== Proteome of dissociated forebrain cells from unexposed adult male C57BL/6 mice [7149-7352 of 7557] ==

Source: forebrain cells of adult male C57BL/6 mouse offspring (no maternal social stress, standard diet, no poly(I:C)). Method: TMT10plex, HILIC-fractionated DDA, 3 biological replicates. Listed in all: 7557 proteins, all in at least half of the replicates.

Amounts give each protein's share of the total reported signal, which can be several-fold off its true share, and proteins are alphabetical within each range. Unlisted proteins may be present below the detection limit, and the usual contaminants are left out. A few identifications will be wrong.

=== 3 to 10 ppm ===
Akap5 [D3YVF0]
Akna [Q80VW7]
Alkbh5 [Q3TSG4]
Ankrd26 [Q811D2]
Arhgap6 [O54834]
Bhlhe41/Bhlhe40 [Q99PV5]
Bhmt/Bhmt2 [O35490]
Borcs7 [Q9CRC6]
Brpf3 [B2KF05]
Btbd10 [Q80X66]
Castor2 [Q8CAB8]
Ccdc61 [Q3UJV1]
Ccdc88b [Q4QRL3]
Col11a1/Col5a1 [Q61245]
Cuedc2 [Q9CXX9]
Cyp2f2 [P33267]
Dennd4b [Q3U1Y4]
Dhx37 [Q6NZL1]
Dnaaf6 [Q3KNI6]
Efnb1 [P52795]
Fbxo31 [Q3TQF0]
Fzd6 [Q61089]
Gtpbp8 [Q9CY28]
Helz2 [E9QAM5]
Hnrnph2 [P70333]
Idua [P48441]
Igfbp7 [Q61581]
Igsf3 [Q6ZQA6]
Ints6 [Q6PCM2]
Itih3 [Q61704]
Jak2 [Q62120]
Kcna5 [Q61762]
Kif7 [B7ZNG0]
Kmt2d [Q6PDK2]
Kti12 [Q9D1R2]
Lig4 [Q8BTF7]
Mb [P04247]
Mblac1 [Q8BWY4]
Mcoln1 [Q99J21]
Mlx [O08609]
Mpo [P11247]
Msl2 [Q69ZF8]
Mturn [Q8CGA4]
Ndfip1 [Q8R0W6]
Nip7 [Q9CXK8]
Npm3 [Q9CPP0]
Nrp1 [P97333]
Nrsn1 [P97799]
Ntan1 [Q64311]
Pafah2 [Q8VDG7]
Paip2b/Paip2 [Q91W45]
Pex16 [Q91XC9]
Phf1 [Q9Z1B8]
Pibf1 [E9Q6K3]
Pik3cg [Q9JHG7]
Polr2i [P60898]
Ppp1r3f [Q9JIG4]
Riox1 [Q9JJF3]
Rpia [P47968]
Rrn3 [B2RS91]
Slc16a8 [O35308]
Slc24a3 [Q99PD7]
Slc7a7 [Q9Z1K8]
Smc6 [Q924W5]
Syt5 [Q9R0N5]
Tbc1d22b [Q80VE5]
Tcf20 [Q9EPQ8]
Tmem87b [Q8BKU8]
Tmtc1 [Q3UV71]
Tpgs1 [Q99MS8]
Tyrobp [O54885]
Vrk2 [Q8BN21]
Zng1 [Q8VEH6]

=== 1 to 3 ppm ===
Aagab [Q8R2R3]
Adgra2 [Q91ZV8]
Adgrl2 [Q8JZZ7]
Akr1b8 [P45377]
Amotl2 [Q8K371]
Ankrd52 [Q8BTI7]
Antkmt [Q501J2]
Apaf1 [O88879]
Asb7 [Q91ZU0]
Atad2 [Q8CDM1]
Atg4a [Q8C9S8]
Cacnb4 [Q8R0S4]
Catip [B9EKE5]
Ccdc74a [E9Q9U8]
Cdc42bpg [Q80UW5]
Cep162 [Q6ZQ06]
Cfap100 [Q80VN0]
Cfap44 [E9Q5M6]
Cfap97 [Q6ZPR1]
Clip3 [B9EHT4]
Coq10a [A0A1W2P7G5]
Cpeb4 [Q7TN98]
Dda1 [Q9D9Z5]
Ddr1 [Q03146]
Ddx10 [Q80Y44]
Def8 [Q99J78]
Dhx40 [Q6PE54]
Dnaaf2 [Q8BPI1]
Drc7 [Q6V3W6]
Dsp [E9Q557]
Elapor2 [Q3UZV7]
Epb42 [P49222]
Erf [P70459]
Fam117b [Q3U3E2]
Fbxo10 [Q7TQF2]
Fbxo21 [Q8VDH1]
Flt4 [P35917]
Garnl3 [Q3V0G7]
Gimap3/Gimap5 [Q99MI6]
Gjc1 [P28229]
Glipr2 [Q9CYL5]
Gm12250 [Q0GUM3]
Gm973 [E9Q295]
Gria4 [Q9Z2W8]
H2-Eb1 [O78196]
Hcfc2 [Q9D968]
Hspbap1 [Q8BK58]
Ift20 [Q61025]
Ireb2 [Q811J3]
Jph2 [Q9ET78]
Kif19 [Q99PT9]
Lbhd2 [G3UW55]
Lcp2 [Q60787]
Lrch2 [Q3UMG5]
Lrrc20 [Q8CI70]
Lrrc41 [Q8K1C9]
Map9 [Q3TRR0]
Marf1 [Q8BJ34]
Mcrip2 [Q9CQB2]
Med22 [Q62276]
Mgat3 [Q10470]
Mgst3 [Q9CPU4]
Mknk1 [O08605]
Mlh1 [Q9JK91]
Msl3 [Q9WVG9]
Myo5c [E9Q1F5]
Nat9 [Q3UG98]
Ndufa1 [O35683]
Nle1 [Q8VEJ4]
Noc3l [Q8VI84]
Nol8 [Q3UHX0]
Ormdl1/Ormdl2 [Q921I0]
Pacc1 [Q9D771]
Pcdh9 [F8VPK8]
Pdp2 [Q504M2]
Plpp6 [Q9D4F2]
Pole4 [Q9CQ36]
Pphln1 [Q8K2H1]
Ppp1r14b [Q62084]
Q9DAQ4 – Uncharacterized protein C2orf81 homolog
Qser1 [A0A338P6K9]
Qtrt2 [B8ZXI1]
Rac2 [Q05144]
Ralyl [Q8BTF8]
Raph1 [F2Z3U3]
Rasal3 [Q8C2K5]
Rhod [P97348]
Rlim [Q9WTV7]
Rpp38 [Q80UU2]
Rundc3b [Q6PDC0]
Rusc2 [Q80U22]
Rybp/Yaf2 [Q8CCI5]
Sall2 [Q9QX96]
Schip1/Iqcj-Schip1 [P0DPB4]
Sec14l1 [A8Y5H7]
Sec14l4 [Q8R0F9]
Secisbp2l [Q6A098]
Sh3d19 [Q91X43]
Shd [O88834]
Shf [A2AQ87]
Siae [P70665]
Slc38a9 [Q8BGD6]
Slc6a7 [Q6PGE7]
Slc7a6os [Q7TPE5]
Sox8 [Q04886]
Spns1 [Q8R0G7]
Spon1 [Q8VCC9]
Stard7 [Q8R1R3]
Stk26 [Q99JT2]
Stk33 [Q924X7]
Strada [Q3UUJ4]
Tada3 [Q8R0L9]
Tcn2 [O88968]
Tekt3 [Q6X6Z7]
Th [P24529]
Tiam1 [Q60610]
Timm17a [Q9Z0V8]
Tnrc6a [Q3UHK8]
Trim46 [Q7TNM2]
Ttc17 [E9PVB5]
Ttc19 [Q8CC21]
Ube2j2 [Q6P073]
Unc13d [B2RUP2]
Urm1 [Q9D2P4]
Usp16 [Q99LG0]
Usp33 [Q8R5K2]
Usp34 [Q6ZQ93]
Utp18 [Q5SSI6]
Vps72 [Q62481]
Whr1 [Q9JHN8]
Znf532 [Q6NXK2]